# Polar metabolites of a Bacillus subtilis yqgC sodA double mutant grown in LB, positive mode

In Bacillus subtilis, yqgC and sodA form one operon. sodA encodes the manganese superoxide dismutase, and the role of yqgC is poorly understood. A strain lacking both genes, which is hypersensitive to manganese, was grown untreated in LB. Its metabolites were extracted and measured by hydrophilic-interaction LC-MS in positive ion mode.

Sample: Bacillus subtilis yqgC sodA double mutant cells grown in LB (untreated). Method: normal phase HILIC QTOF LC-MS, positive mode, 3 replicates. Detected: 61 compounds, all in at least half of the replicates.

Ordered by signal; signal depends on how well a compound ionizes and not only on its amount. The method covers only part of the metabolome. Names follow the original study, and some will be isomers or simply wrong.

- Leucine
- Phenylalanine
- Proline
- Lysine
- Hypoxanthine
- Methionine
- Valine
- Urea
- Histidine
- Ornithine
- Arginine
- Tyrosine
- Homoserine
- Threonine
- Guanine
- Tryptophan
- GABA
- O-Acetylhomoserine
- Aspartic acid
- Imidazole acetaldehyde
- Nicotinic acid
- 2,6-Diaminopimelic acid
- Pyrrole-2-carboxylic acid
- Acetylornithine
- Galactosylglycerol
- Citrulline
- N6-Acetyllysine
- Adenine
- N-Succinyl-2,6-diaminopimelic acid
- NAD+
- N-Acetylglucosamine
- Saccharopine
- Erythrose 4-phosphate
- N-Formylmethionine
- N-Acetylglucosamine phosphate
- N-Formylkynurenine
- Methionine sulfoxide
- Propanoyl phosphate
- Guanosine
- Serine
- Mannosylglycerate
- Glyoxylic acid
- Methylhistidine
- ATP
- 4'-Phosphopantothenic acid
- Ribose 5-phosphate
- dGTP
- D-glycero-D-manno-heptose 7-phosphate
- Anthranilic acid
- Glucosamine 6-phosphate
- Methylglyoxal
- S-Adenosylmethionine
- Glutathione disulfide
- Dimethylmalic acid
- 5'-Methylthioadenosine
- N-Acetylglutamate 5-semialdehyde
- cAMP
- Glutathione
- Fucose 1-phosphate
- Fumaric acid
- Glyceraldehyde 3-phosphate or Dihydroxyacetone phosphate

As in other B. subtilis extracts measured this way, leucine and phenylalanine give by far the strongest signals, followed by proline, lysine and hypoxanthine. Sugar phosphates and nucleotides such as ATP ionise poorly in this mode and appear low for that reason.